**Zea mays Proteasome subunit beta (LOC103632974) [A0A1D6I845]**

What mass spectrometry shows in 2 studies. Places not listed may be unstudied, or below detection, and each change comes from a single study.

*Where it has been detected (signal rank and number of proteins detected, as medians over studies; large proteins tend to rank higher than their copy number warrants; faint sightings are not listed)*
• root — #440 of 1000 (2 studies, 230 to 660)
• leaf — #660 of 1200 (1 study)

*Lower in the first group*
• low nitrogen (10% N) vs high nitrogen (100% N) — roots of popcorn inbred line L80 (low nitrogen use efficiency) at V6 stage — quantified only in L80 high N (n=3)